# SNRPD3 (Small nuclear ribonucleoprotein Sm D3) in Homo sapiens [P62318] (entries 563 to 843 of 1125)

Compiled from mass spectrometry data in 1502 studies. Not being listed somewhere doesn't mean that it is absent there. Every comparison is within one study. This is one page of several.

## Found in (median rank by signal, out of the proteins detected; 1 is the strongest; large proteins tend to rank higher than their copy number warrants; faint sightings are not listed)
• KM12 cells — rank 1100 of 5500 (2 studies, 230 to 2000)
• monocytes — rank 810 of 2900 (4 studies, 570 to 920)
• BT12 cells — rank 730 of 2400 (1 study)
• HEL92.1.7 cells — rank 1200 of 5800 (1 study)
• myotubes — rank 760 of 2500 (3 studies, 350 to 780)
• monocyte-derived macrophages — rank 1000 of 4300 (9 studies, middle half 460 to 1300)
• THP-1 macrophages (Homo sapiens with Vaccinia virus) — rank 1300 of 7200 (1 study)
• temporal artery — rank 980 of 4200 (1 study)
• pancreatic β-like cell spheroids — rank 740 of 2400 (1 study)
• Mono-Mac-6 cells — rank 1200 of 6000 (1 study)
• bronchial epithelial cells (Homo sapiens with Severe acute respiratory syndrome coronavirus 2) — rank 1100 of 5400 (1 study)
• SKM-1 cells — rank 1200 of 6000 (1 study)
• sensorimotor cortex — rank 870 of 3200 (1 study)
• iPSC-derived macrophages — rank 1000 of 4500 (4 studies, 500 to 2300)
• H226 cells — rank 870 of 3100 (1 study)
• middle temporal gyrus — rank 880 of 3200 (1 study)
• bile duct — rank 820 of 2800 (2 studies, 400 to 1200)
• podocytes — rank 800 of 2700 (2 studies, 650 to 960)
• skin mast cells — rank 840 of 2900 (1 study)
• HK-2 cells (Homo sapiens with Severe acute respiratory syndrome coronavirus 2) — rank 1000 of 4300 (1 study)
• fibroblastic foci — rank 700 of 2000 (2 studies, 180 to 1200)
• neuroblastoma cells — rank 760 of 2300 (2 studies, 440 to 1100)
• intestinal epithelial cell monolayers — rank 1200 of 5500 (1 study)
• upper respiratory tract swabs (Homo sapiens with Severe acute respiratory syndrome coronavirus 2) — rank 550 of 1200 (1 study)
• U937 cells — rank 1200 of 5400 (6 studies, 230 to 2200)
• SD-1 cells — rank 1200 of 5700 (1 study)
• U1 cells (Homo sapiens with Human immunodeficiency virus 1) — rank 1300 of 6400 (1 study)
• SUIT-2 cells — rank 770 of 2300 (2 studies, 630 to 910)
• HepaRG cells — rank 760 of 2200 (3 studies, 520 to 830)
• aortic valve — rank 1000 of 3800 (1 study)
• amnion — rank 750 of 2100 (1 study)
• 786-O cells — rank 710 of 1900 (2 studies, 540 to 880)
• dermal microvascular endothelial cells — rank 1300 of 6700 (2 studies, 580 to 2100)
• myospheres — rank 810 of 2500 (1 study)
• placenta barrier model — rank 1400 of 7000 (1 study)
• HGEK-16 gingival keratinocytes (Homo sapiens with Aggregatibacter actinomycetemcomitans) — rank 940 of 3300 (1 study)
• retina — rank 1000 of 4100 (2 studies, 690 to 1400)
• kidney — rank 890 of 3000 (9 studies, middle half 850 to 1100)
• glomeruli — rank 1000 of 3800 (2 studies, 960 to 1100)
• macrophages — rank 990 of 3600 (2 studies, 750 to 1200)
• H292 cells — rank 680 of 1700 (1 study)
• Patu-T cells — rank 870 of 2800 (1 study)
• carotid atherosclerotic plaque — rank 1100 of 4400 (1 study)
• alveoli — rank 630 of 1400 (1 study)
• HGEK-16 gingival keratinocytes (Homo sapiens with Aggregatibacter aphrophilus) — rank 970 of 3300 (1 study)
• gingiva — rank 640 of 1400 (1 study)
• pancreas — rank 1100 of 4400 (4 studies, 340 to 1200)
• A549 cells (Homo sapiens with Severe acute respiratory syndrome coronavirus 2) — rank 1100 of 4100 (4 studies, 410 to 2100)
• HPDE cells — rank 850 of 2500 (1 study)
• Hs 578T cells — rank 1300 of 5600 (2 studies, 760 to 1800)
• drain fluid — rank 650 of 1500 (1 study)
• MRC-5 cells — rank 1000 of 3500 (3 studies, 430 to 2100)
• ERα-CALUX cells — rank 1200 of 4700 (1 study)
• tumor interstitial fluid — rank 810 of 2200 (1 study)
• CD8+ T cell clones — rank 920 of 2800 (1 study)
• cytotrophoblast progenitor cells — rank 930 of 2900 (1 study)
• AC16 cells (Homo sapiens with Severe acute respiratory syndrome coronavirus 2) — rank 1100 of 4400 (1 study)
• differentiated SH-SY5Y cells — rank 630 of 1300 (1 study)
• KMS-34 cells — rank 1200 of 4700 (1 study)
• NCI-H292 cells — rank 780 of 2000 (1 study)
• placenta — rank 690 of 1600 (3 studies, 280 to 730)
• hTERT-BJ-5ta fibroblasts — rank 840 of 2300 (1 study)
• embryoid bodies — rank 1500 of 7200 (1 study)
• MM6 cells — rank 1300 of 5900 (1 study)
• liver — rank 1200 of 4800 (18 studies, middle half 1000 to 1600)
• epidermis — rank 830 of 2300 (3 studies, 300 to 880)
• occipital artery — rank 1100 of 4200 (1 study)
• follicular fluid — rank 560 of 980 (1 study)
• CFPAC-1 cells — rank 830 of 2200 (2 studies, 690 to 970)
• myoblasts — rank 920 of 2700 (2 studies, 800 to 1000)
• ovarian carcinoma — rank 1200 of 4400 (1 study)
• Expi293F cells — rank 1000 of 3400 (1 study)
• SW1990 cells — rank 1500 of 7000 (1 study)
• ARPE-19 cells — rank 1500 of 6600 (2 studies, 220 to 2700)
• 3D intestinal model — rank 590 of 1100 (1 study)
• QH cells — rank 1100 of 3500 (1 study)
• urinary bladder — rank 1000 of 3100 (2 studies, 950 to 1000)
• nasal epithelium ALI culture — rank 1200 of 4300 (1 study)
• LNCaP-abl cells — rank 780 of 1900 (1 study)
• BeWo b30 cells — rank 1200 of 4000 (1 study)
• metastatic pancreatic ductal adenocarcinoma tumor — rank 1500 of 7000 (1 study)
• white matter — rank 1100 of 3600 (3 studies, 850 to 3000)
• internal thoracic artery endothelial cells — rank 1000 of 3000 (1 study)
• nasal epithelium ALI culture (Homo sapiens with Severe acute respiratory syndrome coronavirus 2) — rank 1200 of 4300 (1 study)
• BxPC-3 cells — rank 900 of 2400 (1 study)
• proximal tubular epithelial cells — rank 1500 of 6400 (1 study)
• 451Lu cells — rank 1200 of 4000 (1 study)
• A549 cells (Homo sapiens with Human adenovirus C serotype 5) — rank 1400 of 5600 (1 study)
• air-liquid interface bronchial epithelial cultures (Homo sapiens with Rhinovirus C) — rank 820 of 1900 (1 study)
• astrocytes (Homo sapiens with Human immunodeficiency virus 1 with Severe acute respiratory syndrome coronavirus 2) — rank 1400 of 5600 (1 study)
• CD4+CCR6+ T cells — rank 1300 of 5000 (1 study)
• hepatocyte spheroids — rank 1100 of 3200 (3 studies, 730 to 1300)
• gingival crevicular fluid — rank 560 of 880 (1 study)
• trigeminal ganglion — rank 900 of 2300 (1 study)
• femoral artery — rank 1100 of 3600 (1 study)
• subcutaneous adipose tissue — rank 1100 of 3100 (4 studies, 640 to 1200)
• breast — rank 970 of 2600 (5 studies, 460 to 1600)
• SU-DIPGXIII cells — rank 970 of 2600 (1 study)
• dental pulp — rank 560 of 870 (1 study)
• hepatocytes — rank 1200 of 3800 (6 studies, 880 to 1500)
• prostate cancer organoids — rank 1600 of 7100 (1 study)
• myoblasts (Homo sapiens with Zika virus) — rank 1100 of 3300 (1 study)
• SK-N-SH cells (Homo sapiens with Severe acute respiratory syndrome coronavirus 2) — rank 1300 of 4600 (1 study)
• VM-Cub-1 cells — rank 950 of 2400 (1 study)
• SET-2 cells — rank 1500 of 5900 (1 study)
• visceral adipose tissue — rank 920 of 2300 (3 studies, 850 to 1400)
• T2 cells — rank 1300 of 4700 (1 study)
• meningioma — rank 900 of 2100 (1 study)
• Caco-2 cells (Homo sapiens with Severe acute respiratory syndrome coronavirus 2) — rank 1400 of 5100 (4 studies, 530 to 2000)
• ileal surface epithelium — rank 640 of 1100 (1 study)
• SEM cells — rank 1800 of 8100 (1 study)
• CHP-212 cells — rank 860 of 1900 (1 study)
• sonicate fluid — rank 1000 of 2700 (1 study)
• cultured adipocytes — rank 1500 of 6000 (1 study)
• cartilage chondrocytes — rank 1100 of 3100 (1 study)
• NALM-6 cells — rank 1800 of 8100 (1 study)
• coronary artery — rank 590 of 880 (1 study)
• 293T cells (Homo sapiens with Severe acute respiratory syndrome coronavirus 2) — rank 1700 of 7600 (1 study)
• coronary artery smooth muscle cells — rank 1200 of 3600 (2 studies, 1100 to 1300)
• Huh7 cells (Homo sapiens with Severe acute respiratory syndrome coronavirus 2) — rank 1500 of 5900 (2 studies, 1100 to 1900)
• urothelial cells (Homo sapiens with BK polyomavirus) — rank 1700 of 7500 (1 study)
• surgical drain fluid — rank 830 of 1700 (1 study)
• cancer-associated fibroblasts — rank 1600 of 6700 (2 studies, 360 to 2900)
• brainstem — rank 1300 of 4000 (1 study)
• pancreatic tumor epithelium — rank 1100 of 3200 (1 study)
• temporal cortex — rank 1400 of 4800 (2 studies, 670 to 2100)
• urothelial cells — rank 1800 of 7500 (1 study)
• bone marrow mesenchymal stem cells — rank 1300 of 4000 (3 studies, 460 to 3100)
• mammary epithelial and breast cancer cell lines — rank 1300 of 4300 (1 study)
• paraganglioma — rank 1200 of 3500 (1 study)
• nasal mucosa — rank 600 of 860 (1 study)
• SCaBER cells — rank 1500 of 5400 (1 study)
• sperm — rank 1400 of 5000 (3 studies, 1200 to 4600)
• skeletal muscle fibers — rank 840 of 1700 (4 studies, 770 to 1500)
• fibroblasts (Homo sapiens with human cytomegalovirus) — rank 1700 of 6600 (1 study)
• UPMD2 cells — rank 1200 of 3200 (1 study)
• cerebral cortex — rank 1400 of 4600 (6 studies, 73 to 2900)
• HCC38 cells — rank 640 of 960 (1 study)
• kidney tubulointerstitium — rank 1700 of 6800 (1 study)
• colon mucosa — rank 1300 of 3700 (4 studies, 820 to 1600)
• pancreatic islets — rank 1400 of 4700 (3 studies, 380 to 3200)
• 3D intestinal model (Homo sapiens with Entamoeba histolytica) — rank 740 of 1200 (1 study)
• synovial fibroblasts — rank 1300 of 4100 (2 studies, 960 to 1700)
• colon submucosa/wall — rank 1200 of 3000 (1 study)
• lymphoma cell lines — rank 2000 of 9100 (1 study)
• MDA-MB-231-LM2 cells — rank 1600 of 5600 (1 study)
• foreskin fibroblasts — rank 1200 of 3000 (3 studies, 850 to 3400)
• 92-1 cells — rank 1200 of 2900 (1 study)
• BPH1 cells — rank 860 of 1600 (1 study)
• MEL202 R625G-DEG cells — rank 1900 of 7900 (1 study)
• placental villi — rank 1200 of 3200 (1 study)
• monocyte-derived dendritic cells — rank 1000 of 2100 (1 study)
• OKF6/TERT1 cells — rank 1400 of 4100 (1 study)
• epiretinal membrane — rank 740 of 1200 (1 study)
• olfactory bulb — rank 1200 of 3000 (2 studies, 870 to 1500)
• aortic smooth muscle cells — rank 1600 of 5300 (1 study)
• differentiated neural progenitor cells — rank 1700 of 5900 (1 study)
• right atrial appendage — rank 1400 of 3900 (1 study)
• mural thrombus — rank 930 of 1700 (1 study)
• placental villi (Homo sapiens with Zika virus) — rank 1300 of 3200 (1 study)
• cortical organoids — rank 1600 of 4800 (5 studies, 370 to 2500)
• Huh7 cells (Homo sapiens with SARS coronavirus) — rank 1800 of 6500 (1 study)
• HCA2 fibroblasts — rank 1000 of 2000 (1 study)
• astrocytes (Homo sapiens with Severe acute respiratory syndrome coronavirus 2) — rank 1700 of 5600 (1 study)
• LM2 cells — rank 1900 of 7400 (1 study)
• MCF7-TR cells — rank 810 of 1300 (1 study)
• adipocytes — rank 1400 of 3700 (2 studies)
• breast cell lines — rank 1100 of 2300 (1 study)
• occipital cortex — rank 1400 of 3800 (1 study)
• dermal interstitial fluid — rank 830 of 1300 (1 study)
• UPMM3 cells — rank 1300 of 3200 (1 study)
• organotypic epidermis — rank 1900 of 6700 (1 study)
• A549 cells (Homo sapiens with Influenza B virus) — rank 1700 of 5300 (1 study)
• renal proximal tubular epithelial cells — rank 2000 of 7500 (1 study)
• HCT-15 cells — rank 1800 of 5900 (2 studies, 200 to 3400)
• Tig120 fibroblasts — rank 1400 of 3500 (1 study)
• LNCaP AI cells — rank 2000 of 6700 (1 study)
• SW1710 cells — rank 1200 of 2500 (1 study)
• brown adipocytes — rank 1300 of 3100 (1 study)
• skeletal muscle — rank 1300 of 2800 (10 studies, middle half 970 to 1500)
• left ventricle — rank 1700 of 5000 (5 studies, 1400 to 2700)
• renal proximal tubular epithelial cells (Homo sapiens with BK polyomavirus) — rank 2100 of 7500 (1 study)
• HFFF-TERT fibroblasts (Homo sapiens with Human betaherpesvirus 5) — rank 2000 of 7000 (2 studies, 2000 to 2100)
• A-498 cells — rank 1800 of 5300 (2 studies, 620 to 3000)
• stem cell-derived cerebral organoids — rank 1900 of 5600 (1 study)
• 3D bone model — rank 1400 of 3300 (1 study)
• BT-549 cells — rank 1900 of 5900 (4 studies, 500 to 3300)
• low-grade serous ovarian cancer cells — rank 1500 of 3400 (1 study)
• frontal cortex — rank 1600 of 4100 (3 studies, 700 to 2700)
• lymphoblastoid cells — rank 1500 of 3600 (2 studies, 1200 to 1900)
• interventricular septum — rank 1900 of 5400 (1 study)
• decidua — rank 1100 of 1900 (1 study)
• iris — rank 1400 of 2800 (1 study)
• skeletal muscle myotubes — rank 1500 of 3400 (2 studies, 920 to 2100)
• cancer cell lines — rank 2200 of 6900 (2 studies, 2100 to 2300)
• infrarenal aorta — rank 1300 of 2300 (1 study)
• thrombus — rank 1300 of 2300 (1 study)
• parietal cortex — rank 1600 of 3700 (1 study)
• kidney cortex — rank 1500 of 3100 (3 studies, 54 to 1900)
• GP2d cells — rank 2100 of 6200 (1 study)
• oral squamous cell carcinoma tissue — rank 1100 of 1700 (1 study)
• NB1 cells — rank 2400 of 8300 (2 studies, 260 to 4600)
• pancreatic stroma — rank 1200 of 2000 (1 study)
• right atrium — rank 2000 of 5200 (2 studies, 1700 to 2200)
• MDA-MB-435 cells — rank 1200 of 2000 (1 study)
• prostate — rank 1400 of 2500 (3 studies, 280 to 1400)
• adrenal medulla — rank 1300 of 2400 (1 study)
• bile — rank 1200 of 2000 (2 studies, 1100 to 1400)
• semen — rank 1200 of 1800 (1 study)
• entorhinal cortex — rank 1900 of 4800 (1 study)
• iPSC-derived cardioids — rank 1900 of 4600 (1 study)
• HCCLM3 cells — rank 2200 of 5800 (1 study)
• 1BR3-hTERT cells — rank 2400 of 7400 (1 study)
• SNU-C5 cells (Homo sapiens with Escherichia coli) — rank 2700 of 9100 (1 study)
• B cells — rank 1500 of 2900 (3 studies, 350 to 4300)
• UPMM2 cells — rank 1600 of 3000 (1 study)
• kidney tubular epithelial cells — rank 2800 of 9200 (1 study)
• Ishikawa cells — rank 2100 of 5400 (2 studies, 320 to 4000)
• SNU-C5 cells — rank 2600 of 8000 (1 study)
• intestine — rank 1500 of 2600 (1 study)
• iPSC-derived neural cells — rank 2700 of 8300 (1 study)
• medulla oblongata — rank 1600 of 2900 (1 study)
• pericytes — rank 2400 of 6500 (1 study)
• type 2 skeletal muscle fibers — rank 1300 of 1900 (1 study)
• ABC-1 cells — rank 1700 of 3300 (1 study)
• synovial membrane — rank 2500 of 7000 (1 study)
• left atrium — rank 2200 of 5300 (1 study)
• TEX cells — rank 2500 of 6800 (1 study)
• anus — rank 1500 of 2600 (1 study)
• fibroblasts (Homo sapiens with Murine respirovirus) — rank 2600 of 7300 (1 study)
• tear fluid — rank 1700 of 3100 (4 studies, 840 to 2100)
• osteosarcoma cells — rank 2600 of 7100 (1 study)
• GSC456 glioblastoma stem cells — rank 2600 of 7000 (1 study)
• uterine fluid — rank 1500 of 2400 (1 study)
• HFFF2 cells (Homo sapiens with Human betaherpesvirus 5) — rank 2600 of 6800 (1 study)
• SiHa cells (Homo sapiens with Human papillomavirus type 16) — rank 2000 of 3900 (1 study)
• RERF-LC-KJ cells — rank 1800 of 3300 (1 study)
• mesangial cells — rank 2600 of 6800 (1 study)
• fibroblasts (Homo sapiens with Human betaherpesvirus 5) — rank 2600 of 6900 (1 study)
• OCI-Ly1 cells — rank 2900 of 7900 (1 study)
• pancreatic neuroendocrine neoplasm — rank 2700 of 7000 (1 study)
• giant cell tumor of bone cells — rank 2800 of 7000 (1 study)
• CA1 region of hippocampus — rank 2400 of 5300 (1 study)
• SW480 and SW620 cells — rank 2000 of 3700 (1 study)
• testis — rank 2100 of 3900 (2 studies, 920 to 3200)
• HFFF2 cells — rank 2800 of 6700 (1 study)
• Huh7 cells (Homo sapiens with MERS coronavirus) — rank 2800 of 6900 (1 study)
• pericytes (Homo sapiens with Severe acute respiratory syndrome coronavirus 2) — rank 2700 of 6500 (1 study)
• retinal pigment epithelium — rank 2900 of 7100 (1 study)
• A549-hACE2 cells (Homo sapiens with Severe acute respiratory syndrome coronavirus 2) — rank 2800 of 6700 (1 study)
• A549-hACE2 cells — rank 2800 of 6700 (1 study)
• pericytes (Homo sapiens with Human immunodeficiency virus 1 with Severe acute respiratory syndrome coronavirus 2) — rank 2800 of 6500 (1 study)
• left ventricle myocardium — rank 1800 of 2800 (1 study)
• RD cells (Homo sapiens with Enterovirus A71) — rank 1800 of 2600 (1 study)
• ACH-3P cells — rank 1800 of 2600 (1 study)
• temporal lobe — rank 2200 of 3800 (1 study)
• iPSC-derived neuronal cells — rank 3100 of 7600 (1 study)
• hippocampus — rank 2300 of 4200 (3 studies, 2000 to 2600)
• KM12L4a cells — rank 2800 of 5600 (1 study)
• urothelial tumoroids — rank 2300 of 3800 (1 study)
• urothelial tumor cells — rank 2300 of 3700 (1 study)
• TIG-3 cells — rank 3100 of 6700 (1 study)
• HLE-B3 cells — rank 2600 of 4600 (1 study)
• midbrain organoids — rank 2500 of 4400 (2 studies, 1100 to 4000)
• prefrontal cortex — rank 2800 of 5100 (2 studies, 1100 to 4500)
• tumor — rank 3100 of 6200 (1 study)
• Hep3B2.1-7 cells — rank 3300 of 6600 (1 study)
• MCF7 and T47D cells — rank 3500 of 7400 (1 study)
• bone marrow stromal stem cells — rank 2500 of 3700 (1 study)
• osteoblasts — rank 3500 of 7100 (1 study)
• HaCaT cells (Homo sapiens with Human alphaherpesvirus 1) — rank 3200 of 5800 (1 study)
• ovarian clear cell carcinoma cells — rank 3300 of 6100 (1 study)
• SNU-423 cells — rank 3500 of 6600 (1 study)
• cultured breast cell line — rank 4300 of 6900 (1 study)
• valve interstitial cells — rank 4600 of 7600 (1 study)
• RC-K8 cells — rank 4900 of 7800 (1 study)
• iPSC-derived retinal pigment epithelium — rank 5100 of 7600 (1 study)

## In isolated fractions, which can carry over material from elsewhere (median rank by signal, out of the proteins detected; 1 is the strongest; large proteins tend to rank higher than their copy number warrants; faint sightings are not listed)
• foreskin fibroblasts, nucleus — rank 21 of 4500 (1 study)
• HEK293F cells, nucleus — rank 23 of 5100 (1 study)
• HEK293 cells, exported nanoparticle-condensate complexes — rank 20 of 2500 (1 study)
• HEK293 cells, chromatin — rank 54 of 4500 (1 study)